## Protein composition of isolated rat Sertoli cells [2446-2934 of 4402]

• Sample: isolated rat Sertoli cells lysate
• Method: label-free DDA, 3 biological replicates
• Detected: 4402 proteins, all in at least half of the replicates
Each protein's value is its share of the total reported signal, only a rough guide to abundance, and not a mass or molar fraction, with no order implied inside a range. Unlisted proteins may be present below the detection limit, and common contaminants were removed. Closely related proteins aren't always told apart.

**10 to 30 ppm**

• Aaas
• Abi1
• Abracl
• Acad11
• Acbd6
• Acot1
• Acrbp
• Actbl2
• Actl6a
• Adad1
• Adam2
• Akap1
• Alad
• Alb
• Alkbh5
• Amdhd2
• Anapc5
• Ankrd17
• Anks1a
• Anp32e
• Apba1
• Araf
• Arfgap1
• Arfgef1
• Arglu1
• Arhgap18
• Arhgap26
• Arhgef6
• Arih2
• Arl3
• Armc12
• Armcx2
• Atad3
• Atg3
• Atg4b
• Atg7
• Atl1
• Atl2
• Bag5
• Banf1
• Baz1a
• Bbs2
• Bccip
• Blvrb
• Bod1l1
• Bola2
• Bpnt1
• Cab39l
• Camk4
• Cbx1
• Ccdc22
• Ccdc30
• Ccdc47
• Ccdc51
• Ccdc77
• Ccnt1
• Cd99
• Cdc23
• Cdc34
• Celf2
• Cetn1
• Chd8
• Chmp2b
• Cmas
• Cnot11
• Coil
• Commd9
• Cops7b
• Coq3
• Cox6b1
• Cpsf3
• Cpsf7
• Cryab
• Csnk1a1
• Csnk2a2
• Cst3
• Cstf2
• Cstf2t
• Ctps1
• Ctr9
• Ctsz
• Ctu2
• CU059_RAT UPF0769 protein C21orf59 homolog
• Cul2
• Cul9
• Cwc22
• Cyb5r2
• Dazap1
• Dcaf7
• Dctn5
• Ddhd1
• Ddx20
• Ddx21
• Ddx23
• Ddx25
• Ddx39a
• Ddx3x
• Ddx59
• Dhodh
• Dhrs13
• Dhrs4
• Dhrs7b
• Dhx30
• Dis3l2
• Dlgap4
• Dnajb2
• Dnajc2
• Dnm1
• Dohh
• Dsp
• Dtd1
• Dut
• Dvl2
• Dxo
• Dynll1
• Edf1
• Ehd4
• Eif2ak2
• Eif2b1
• Eif2b3
• Eif3d
• Eif3j
• Eif3m
• Eif4g1
• Eml4
• Eno3
• Epb41l1
• Eps8
• Ero1b
• Exoc3
• Exoc5
• Exoc6b
• Exosc10
• Exosc5
• Fam134c
• Fam185a
• Fam188b
• Fam49a
• Fam71b
• Fbxo22
• Fbxo7
• Fbxw5
• Fbxw9
• Fhad1
• Fubp3
• Fv1
• G3bp2
• Gabpa
• Galc
• Galk1
• Gfpt1
• Ggct
• Gigyf2
• Git2
• Glb1l
• Gls
• Glul
• Gmds
• Gnao1
• Gnaq
• Gnl2
• Gnpda2
• Golga7
• Gpc4
• Grsf1
• Gsk3b
• Gstt3
• Gstz1
• Gtf2b
• Gtf2e1
• H1-9
• Hacd3
• Haus6
• Hdac1
• Hdgf
• Heatr1
• Hectd3
• Hectd4
• Hepacam
• Hint3
• Hip1r
• Hmmr
• Hnrnpdl
• Hnrnph3
• Hnrnpll
• Hnrnpul2
• Hscb
• Hsdl2
• Ift27
• Ift56
• Ift88
• Impact
• Inpp1
• Ints11
• Ints13
• Kdm3b
• Kif1b
• Kri1
• Krt18
• Kyat1
• Lama2
• Lamb2
• Lancl1
• Larp7
• Lars2
• Las1l
• Lig1
• Lig3
• Lmf1
• Lmod1
• LOC100362453
• LOC100910636
• LOC100911047
• LOC100912599
• LOC102552182
• LOC102553099
• LOC290876
• Lrch1
• Lrrc59
• Lrwd1
• Lsm3
• Luzp1
• Lyar
• Lzic
• M6pr
• Macrod1
• Mael
• Maged1
• Magohb
• Maip1
• Man1a2
• Map2k2
• Mapk13
• Mcat
• Mettl1
• Mgat4d
• Mia2
• Mia3
• Mical2
• Minpp1
• Mpc2
• Mri1
• Mroh1
• Mrpl22
• Msi1
• Msrb2
• Mtif2
• Naa16
• Naa35
• Ncoa2
• Ncoa5
• ND1
• Ndrg1
• Ndufaf5
• Ndufc2
• Nek1
• Nelfb
• Nemf
• Nfkb1
• Nherf1
• Nid1
• Nisch
• Nmral1
• Nol11
• Nop2
• Npl
• Nploc4
• Nrf1
• Nsun4
• Nubp2
• Nucks1
• Nudt19
• Nufip2
• Numa1
• Nup98
• Nxf1
• Oplah
• Optn
• Osbpl6
• Otud4
• Oxr1
• Pabpn1
• Pafah2
• Palld
• Pars2
• Pdcd11
• Pdcd6
• Pdcl2
• Pde12
• Pdia4
• Pdlim7
• Pdpk1
• Peak1
• Pex1
• Pfkm
• Phactr4
• Phldb1
• Phyh
• Plcg1
• Plxnb1
• Poglut1
• Polr2a
• Polr2b
• Ppa2
• Ppic
• Ppip5k2
• Ppl
• Ppm1a
• Ppp1cb
• Ppp1r2
• Ppp4c
• Ppp4r3a
• Preb
• Prkacb
• Prkar2b
• Prpf4
• Prpsap1
• Ptbp3
• Ptdss2
• Ptpn12
• Ptpn13
• Ptpn20
• Ptrh2
• Purb
• Qk
• Rab20
• Rab32
• Rab8a
• Ranbp10
• Rars2
• Rbbp5
• Rbbp9
• Rbm17
• Rbm39
• Rcc1
• Rexo2
• Rfc2
• RGD1304704
• RGD1306739
• RGD1311703
• RGD1559891
• RGD1565655
• Rmdn2
• Rnf220
• Rnh1
• Rp2
• Rpa1
• Rpap3
• Rpia
• Rpl10l
• Rps12
• Rps20l1
• Rps6ka5
• Rraga
• Rtcd1
• Safb
• Sart1
• Sbds
• Sdhaf1
• Sec23a
• Sec23b
• Selenot
• Senp3
• Sephs2
• Setx
• Sf1
• Sf3a3
• Sfr1
• Sfxn1
• Sh2d4a
• Sh3glb2
• Sh3kbp1
• Sirpa
• Sirt1
• Slain2
• Slc12a4
• Slc4a2
• Sltm
• Smc1b
• Smchd1
• Smg6
• Smg9
• Smpd4
• Smu1
• Snrpf
• Snu13
• Snw1
• Soat1
• Sorbs3
• Sord
• Spag4
• Spag9
• Spam1
• Spata19
• Spryd7
• Sptlc2
• Sqstm1
• Srp19
• Srp72
• Ssbp1
• Ssna1
• Stag1
• Stk3
• Stk39
• Stx8
• Stxbp1
• Stxbp2
• Sugp2
• Sumf1
• Swap70
• Tab1
• Taf6
• Taf9b
• Tamm41
• Tbc1d5
• Tbcc
• Tbrg4
• Tcaf2
• Tdrd1
• Tecr
• Terf2
• Terf2ip
• Thap11
• Thnsl2
• Thoc2
• Thoc5
• Timm10b
• Tkt
• Tma7
• Tmem214
• Tnpo3
• Tor1aip2
• Tpgs1
• Tppp2
• Tprkb
• Traf2
• Trafd1
• Trappc1
• Trappc2
• Trappc5
• Trim32
• Trim33
• Tsnax
• Tssc1
• Ttc38
• Ttk
• Tubb2b
• Tubgcp2
• Tubgcp3
• Twf2
• Txndc17
• Ube2j1
• Ubr2
• Ufc1
• UGT1
• Unk
• Upf2
• Uqcr10
• Uqcrq
• Usp26
• Usp4
• Vamp2
• Vezf1
• Vps18
• Vps25
• Vps39
• Vps53
• Vwa9
• Wasf2
• Wdr12
• Wdr18
• Wls
• Wtap
• Xpo4
• Xrcc1
• Xrcc5
• Xrcc6
• Ythdc1
• Ythdc2
• Zc2hc1a
• Zc3h11a
• Zc3h14
• Zc3hc1
• Zfp207
• Zfp609
• Zfp638
• Zfr
• Zmynd10
• Znf22